LOC_Os12g41220 – Os12g0605400 protein in Oryza sativa

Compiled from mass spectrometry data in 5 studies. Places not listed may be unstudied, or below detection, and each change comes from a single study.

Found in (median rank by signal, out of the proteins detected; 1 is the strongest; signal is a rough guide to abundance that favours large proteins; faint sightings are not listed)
leaf (Oryza sativa with Magnaporthe oryzae)  rank 480 of 2300 (1 study)
cultured cells  rank 530 of 1900 (1 study)
shoot  rank 820 of 4300 (1 study)
shoot (Oryza sativa with Rhizoctonia solani)  rank 860 of 4300 (1 study)
anther  rank 640 of 1700 (1 study)
leaf  rank 2300 of 4500 (2 studies, 1300 to 3300)